Title: Proteins in serum extracellular vesicle preparations from adults who did not develop tuberculosis (rows 1–183 of 367)

Extracellular vesicles were precipitated with a polymer-based reagent from the serum of HIV-negative South African adults in a tuberculosis risk cohort. These participants did not develop tuberculosis during 15 months of follow-up. The proteins were digested in gel and measured by label-free data-independent acquisition, searching both human and Mycobacterium tuberculosis sequences.

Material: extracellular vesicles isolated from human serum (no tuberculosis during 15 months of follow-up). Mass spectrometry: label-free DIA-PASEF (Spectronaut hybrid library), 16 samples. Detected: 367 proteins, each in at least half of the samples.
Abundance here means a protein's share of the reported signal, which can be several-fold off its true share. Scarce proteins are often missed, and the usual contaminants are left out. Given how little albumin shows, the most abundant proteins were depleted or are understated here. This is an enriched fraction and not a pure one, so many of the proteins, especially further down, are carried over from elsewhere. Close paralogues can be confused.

1. ALB, Albumin; 8.8%, known location: secreted
2. IGHG1, Immunoglobulin heavy constant gamma 1; 7.6%, known location: secreted and cell membrane
3. APOA1, Apolipoprotein A-I; 6.2%, known location: secreted
4. A2M, Alpha-2-macroglobulin; 5.3%, known location: secreted
5. C3, Complement C3; 4.9%, known location: secreted and cell surface
6. IGKC, Immunoglobulin kappa constant; 4.5%, known location: secreted and cell membrane
7. HP, Haptoglobin; 4.3%, known location: secreted
8. IGHA2, Immunoglobulin heavy constant alpha 2; 3.3%, known location: secreted and cell membrane
9. IGHM, Immunoglobulin heavy constant mu; 3%, known location: secreted and cell membrane
10. SERPINA1, Alpha-1-antitrypsin; 3%, known location: secreted and endoplasmic reticulum
11. IGHA1, Immunoglobulin heavy constant alpha 1; 2.9%, known location: secreted and cell membrane
12. IGHG2, Immunoglobulin heavy constant gamma 2; 2.2%, known location: secreted and cell membrane
13. IGLC2/IGLC3, Immunoglobulin lambda constant 2; 2.1%, known location: secreted and cell membrane
14. C4A, Complement C4-A; 1.7%, known location: secreted and synapse
15. IGKV3D-11/IGKV3-11, Immunoglobulin kappa variable 3D-11; 1.6%, known location: secreted and cell membrane
16. FN1, Fibronectin; 1.5%, known location: secreted and extracellular space
17. IGKV3-7, Probable non-functional immunoglobulin kappa variable 3-7; 1.4%, known location: secreted and cell membrane
18. IGKV3-20, Immunoglobulin kappa variable 3-20; 1.3%, known location: secreted and cell membrane
19. ITIH2, Inter-alpha-trypsin inhibitor heavy chain H2; 1.3%, known location: secreted
20. TF, Serotransferrin; 1.2%, known location: secreted
21. GSN, Gelsolin; 1.1%, known location: cytoplasm and cytoskeleton
22. APOB, Apolipoprotein B-100; 1.1%, known location: cytoplasm and secreted
23. SERPINA3, Alpha-1-antichymotrypsin; 1.1%, known location: secreted
24. IGHV3OR16-9, Immunoglobulin heavy variable 3/OR16-9 (non-functional); 1.1%
25. APOE, Apolipoprotein E; 1.1%, known location: secreted and extracellular space
26. CP, Ceruloplasmin; 1%, known location: secreted
27. SERPINC1, Antithrombin-III; 1%, known location: secreted and extracellular space
28. C4BPA, C4b-binding protein alpha chain; 1%, known location: secreted
29. HPX, Hemopexin; 0.92%, known location: secreted
30. IGLL5, Immunoglobulin lambda-like polypeptide 5; 0.87%, known location: secreted
31. CFB, Complement factor B; 0.85%, known location: secreted and cell surface
32. CLU, Clusterin; 0.83%, known location: secreted and cytoplasm
33. SERPING1, Plasma protease C1 inhibitor; 0.72%, known location: secreted
34. HRG, Histidine-rich glycoprotein; 0.66%, known location: secreted
35. IGHG4, Immunoglobulin heavy constant gamma 4; 0.65%, known location: secreted and cell membrane
36. IGKV2-28/IGKV2D-28, Immunoglobulin kappa variable 2-28; 0.54%, known location: secreted and cell membrane
37. APOA4, Apolipoprotein A-IV; 0.53%, known location: secreted
38. GC, Vitamin D-binding protein; 0.52%, known location: secreted
39. SERPIND1, Heparin cofactor 2; 0.49%
40. C1QA, Complement C1q subcomponent subunit A; 0.48%, known location: secreted and cell surface
41. ITIH1, Inter-alpha-trypsin inhibitor heavy chain H1; 0.48%, known location: secreted
42. APOD, Apolipoprotein D; 0.48%, known location: secreted
43. ITIH4, Inter-alpha-trypsin inhibitor heavy chain H4; 0.48%, known location: secreted
44. IGHG3, Immunoglobulin heavy constant gamma 3; 0.47%, known location: secreted and cell membrane
45. APCS, Serum amyloid P-component; 0.44%, known location: secreted
46. VTN, Vitronectin; 0.42%, known location: secreted and extracellular space
47. PLG, Plasminogen; 0.42%, known location: secreted
48. C1S, Complement C1s subcomponent; 0.4%, known location: secreted and cell surface
49. IGLV4-3, Immunoglobulin lambda variable 4-3; 0.38%, known location: secreted and cell membrane
50. IGHV3-72, Immunoglobulin heavy variable 3-72; 0.33%, known location: secreted and cell membrane
51. ITIH3, Inter-alpha-trypsin inhibitor heavy chain H3; 0.32%, known location: secreted
52. HBB, Hemoglobin subunit beta; 0.32%
53. AGT, Angiotensinogen; 0.32%, known location: secreted
54. PON1, Serum paraoxonase/arylesterase 1; 0.31%, known location: secreted and extracellular space
55. APOA2, Apolipoprotein A-II; 0.31%, known location: secreted
56. A1BG, Alpha-1B-glycoprotein; 0.3%, known location: secreted
57. APOL1, Apolipoprotein L1; 0.29%, known location: secreted
58. IGLV8-61, Immunoglobulin lambda variable 8-61; 0.29%, known location: secreted and cell membrane
59. SAA4, Serum amyloid A-4 protein; 0.27%, known location: secreted
60. KNG1, Kininogen-1; 0.27%, known location: secreted and extracellular space
61. JCHAIN, Immunoglobulin J chain; 0.26%, known location: secreted
62. IGLV1-51, Immunoglobulin lambda variable 1-51; 0.24%, known location: secreted and cell membrane
63. KLKB1, Plasma kallikrein; 0.23%, known location: secreted
64. CFH, Complement factor H; 0.21%, known location: secreted
65. TTR, Transthyretin; 0.21%, known location: secreted and cytoplasm
66. LPA, Apolipoprotein(a); 0.21%
67. C5, Complement C5; 0.2%, known location: secreted and target cell membrane
68. C9, Complement component C9; 0.2%, known location: secreted and target cell membrane
69. C1QC, Complement C1q subcomponent subunit C; 0.19%, known location: secreted and cell surface
70. C1QB, Complement C1q subcomponent subunit B; 0.18%, known location: secreted and cell surface
71. HBA1, Hemoglobin subunit alpha; 0.17%
72. AMBP, Protein AMBP; 0.16%, known location: secreted and endoplasmic reticulum
73. LRG1, Leucine-rich alpha-2-glycoprotein; 0.16%, known location: secreted
74. PROS1, Vitamin K-dependent protein S; 0.15%, known location: secreted
75. CD5L, CD5 antigen-like; 0.15%, known location: secreted and cytoplasm
76. IGLV7-43, Immunoglobulin lambda variable 7-43; 0.14%, known location: secreted and cell membrane
77. APOH, Beta-2-glycoprotein 1; 0.13%, known location: secreted
78. IGKV3D-15, Immunoglobulin kappa variable 3D-15; 0.13%, known location: secreted and cell membrane
79. APOM, Apolipoprotein M; 0.13%, known location: secreted
80. ORM1, Alpha-1-acid glycoprotein 1; 0.12%, known location: secreted
81. IGLV1-47, Immunoglobulin lambda variable 1-47; 0.11%, known location: secreted and cell membrane
82. SERPINF1, Pigment epithelium-derived factor; 0.11%, known location: secreted and melanosome
83. THBS1, Thrombospondin-1; 0.11%, known location: secreted and cell surface
84. SERPINF2, Alpha-2-antiplasmin; 0.1%, known location: secreted
85. IGHV1OR15-1, Immunoglobulin heavy variable 1/OR15-1 (non-functional); 0.1%
86. IGLV2-11, Immunoglobulin lambda variable 2-11; 0.1%, known location: secreted and cell membrane
87. HYDIN, Hydrocephalus-inducing protein homolog; 0.092%, known location: cell projection and cilium
88. C6, Complement component C6; 0.091%, known location: secreted and target cell membrane
89. C1RL, Complement C1r subcomponent-like protein; 0.091%, known location: secreted
90. IGKV2D-24/IGKV2-24, Probable non-functional immunoglobulin kappa variable 2D-24; 0.087%, known location: secreted and cell membrane
91. IGFALS, Insulin-like growth factor-binding protein complex acid labile subunit; 0.086%, known location: secreted and extracellular space
92. IGLV4-69, Immunoglobulin lambda variable 4-69; 0.081%, known location: secreted and cell membrane
93. IGKV4-1, Immunoglobulin kappa variable 4-1; 0.08%, known location: secreted and cell membrane
94. IGHV3-7, Immunoglobulin heavy variable 3-7; 0.08%, known location: secreted and cell membrane
95. C8A, Complement component C8 alpha chain; 0.075%, known location: secreted and target cell membrane
96. ECM1, Extracellular matrix protein 1; 0.073%, known location: secreted and extracellular space
97. A0A0G2JRQ6, Ig-like domain-containing protein; 0.064%
98. F2, Prothrombin; 0.061%, known location: secreted and extracellular space
99. AHSG, Alpha-2-HS-glycoprotein; 0.06%, known location: secreted
100. CPN1, Carboxypeptidase N catalytic chain; 0.058%, known location: secreted and extracellular space
101. IGHD, Immunoglobulin heavy constant delta; 0.058%, known location: secreted and cell membrane
102. IGHV6-1, Immunoglobulin heavy variable 6-1; 0.058%, known location: secreted and cell membrane
103. HPR, Haptoglobin-related protein; 0.055%, known location: secreted
104. C2, Complement C2; 0.055%, known location: secreted and cell surface
105. LGALS3BP, Galectin-3-binding protein; 0.054%, known location: secreted and extracellular space
106. F12, Coagulation factor XII; 0.054%, known location: secreted
107. PF4/PF4V1, Platelet factor 4; 0.053%, known location: secreted
108. IGHV3-74, Immunoglobulin heavy variable 3-74; 0.052%, known location: secreted and cell membrane
109. IGLV3-10, Immunoglobulin lambda variable 3-10; 0.051%, known location: secreted and cell membrane
110. C8G, Complement component C8 gamma chain; 0.05%, known location: secreted and target cell membrane
111. C1R, Complement C1r subcomponent; 0.048%, known location: secreted and cell surface
112. IGLV9-49, Immunoglobulin lambda variable 9-49; 0.047%, known location: secreted and cell membrane
113. NANP, N-acylneuraminate-9-phosphatase; 0.045%
114. AFM, Afamin; 0.044%, known location: secreted
115. C4B, Complement C4-B; 0.042%, known location: secreted and synapse
116. VWF, von Willebrand factor; 0.041%, known location: secreted and extracellular space
117. AZGP1, Zinc-alpha-2-glycoprotein; 0.039%, known location: secreted
118. IGLV1-40, Immunoglobulin lambda variable 1-40; 0.039%, known location: secreted and cell membrane
119. CPN2, Carboxypeptidase N subunit 2; 0.038%, known location: secreted
120. FCN3, Ficolin-3; 0.037%, known location: secreted
121. A0A0J9YY99, Ig-like domain-containing protein; 0.036%
122. GPLD1, Phosphatidylinositol-glycan-specific phospholipase D; 0.036%, known location: secreted
123. FETUB, Fetuin-B; 0.033%, known location: secreted
124. IGHV2-70D, Immunoglobulin heavy variable 2-70D; 0.032%, known location: secreted and cell membrane
125. MASP2, Mannan-binding lectin serine protease 2; 0.031%, known location: secreted
126. PPBP, Platelet basic protein; 0.031%, known location: secreted
127. FGA, Fibrinogen alpha chain; 0.029%, known location: secreted
128. PGLYRP2, N-acetylmuramoyl-L-alanine amidase; 0.029%, known location: secreted and membrane
129. IGLL1, Immunoglobulin lambda-like polypeptide 1; 0.028%, known location: endoplasmic reticulum and secreted
130. SERPINA6, Corticosteroid-binding globulin; 0.028%, known location: secreted
131. IGLV3-21, Immunoglobulin lambda variable 3-21; 0.028%, known location: secreted and cell membrane
132. SERPINA5, Plasma serine protease inhibitor; 0.027%, known location: secreted and extracellular space
133. IGHV3-49, Immunoglobulin heavy variable 3-49; 0.027%, known location: secreted and cell membrane
134. CDH5, Cadherin-5; 0.025%, known location: cell junction and adherens junction
135. APOC3, Apolipoprotein C-III; 0.024%, known location: secreted
136. IGLV2-18, Immunoglobulin lambda variable 2-18; 0.024%, known location: secreted and cell membrane
137. C8B, Complement component C8 beta chain; 0.024%, known location: secreted and target cell membrane
138. IGLV3-9, Immunoglobulin lambda variable 3-9; 0.023%, known location: secreted and cell membrane
139. CFI, Complement factor I; 0.022%, known location: secreted and extracellular space
140. THBS4, Thrombospondin-4; 0.021%, known location: endoplasmic reticulum and sarcoplasmic reticulum
141. RBP4, Retinol-binding protein 4; 0.021%, known location: secreted
142. ACTB, Actin, cytoplasmic 1; 0.02%, known location: cytoplasm and cytoskeleton
143. ADIPOQ, Adiponectin; 0.02%, known location: secreted
144. C7, Complement component C7; 0.019%, known location: secreted and target cell membrane
145. IGLV3-25, Immunoglobulin lambda variable 3-25; 0.019%, known location: secreted and cell membrane
146. ORM2, Alpha-1-acid glycoprotein 2; 0.019%, known location: secreted
147. FBLN1, Fibulin-1; 0.019%, known location: secreted and extracellular space
148. IGHV5-10-1, Immunoglobulin heavy variable 5-10-1; 0.018%, known location: secreted and cell membrane
149. APOF, Apolipoprotein F; 0.018%, known location: secreted
150. PZP, Pregnancy zone protein; 0.018%, known location: secreted
151. MST1, Hepatocyte growth factor-like protein; 0.017%, known location: secreted
152. LUM, Lumican; 0.017%, known location: secreted and extracellular space
153. IGHV3-15, Immunoglobulin heavy variable 3-15; 0.017%, known location: secreted and cell membrane
154. TNXB, Tenascin-X; 0.017%, known location: secreted and extracellular space
155. IGHV5-51, Immunoglobulin heavy variable 5-51; 0.016%, known location: secreted and cell membrane
156. IGKV2-30, Immunoglobulin kappa variable 2-30; 0.015%, known location: secreted and cell membrane
157. PRG4, Proteoglycan 4; 0.015%, known location: secreted
158. IGLC7, Immunoglobulin lambda constant 7; 0.015%, known location: secreted and cell membrane
159. SERPINA4, Kallistatin; 0.013%, known location: secreted
160. CRTAC1, Cartilage acidic protein 1; 0.013%, known location: secreted and extracellular space
161. F10, Coagulation factor X; 0.012%, known location: secreted
162. TFRC, Transferrin receptor protein 1; 0.011%, known location: cell membrane and melanosome
163. IGKV6D-21, Immunoglobulin kappa variable 6D-21; 0.011%, known location: secreted and cell membrane
164. HSPA5, Endoplasmic reticulum chaperone BiP; 0.011%, known location: endoplasmic reticulum and melanosome
165. PLTP, Phospholipid transfer protein; 0.011%, known location: secreted and nucleus
166. F5, Coagulation factor V; 0.011%, known location: secreted
167. SERPINA10, Protein Z-dependent protease inhibitor; 0.011%, known location: secreted
168. CAMP, Cathelicidin antimicrobial peptide; 0.011%, known location: secreted and vesicle
169. LCAT, Phosphatidylcholine-sterol acyltransferase; 0.01%, known location: secreted
170. APOC2, Apolipoprotein C-II; 0.0098%, known location: secreted
171. PIGR, Polymeric immunoglobulin receptor; 0.0094%, known location: cell membrane and secreted
172. SELENOP, Selenoprotein P; 0.0093%, known location: secreted
173. COMP, Cartilage oligomeric matrix protein; 0.0091%, known location: secreted and extracellular space
174. CPB2, Carboxypeptidase B2; 0.009%, known location: secreted
175. C4BPB, C4b-binding protein beta chain; 0.0089%, known location: secreted
176. HBD, Hemoglobin subunit delta; 0.0088%
177. IGFBP3, Insulin-like growth factor-binding protein 3; 0.0083%, known location: secreted and nucleus
178. CFHR3, Complement factor H-related protein 3; 0.008%, known location: secreted
179. IGKV1-6, Immunoglobulin kappa variable 1-6; 0.0078%, known location: secreted and cell membrane
180. IGLV3-19, Immunoglobulin lambda variable 3-19; 0.0077%, known location: secreted and cell membrane
181. FCN2, Ficolin-2; 0.0077%, known location: secreted
182. COLEC11, Collectin-11; 0.0076%, known location: secreted
183. IGLV5-39, Immunoglobulin lambda variable 5-39; 0.0076%, known location: secreted and cell membrane

The most abundant proteins are classic plasma components: albumin, immunoglobulins, apolipoprotein A-I, alpha-2-macroglobulin, complement C3 and haptoglobin. Polymer precipitation of serum co-isolates lipoproteins and soluble plasma proteins along with vesicles, so this list reflects the whole preparation and not only vesicle cargo. Cellular proteins such as endoplasmin, cofilin-1 and MCAM appear only at much lower levels.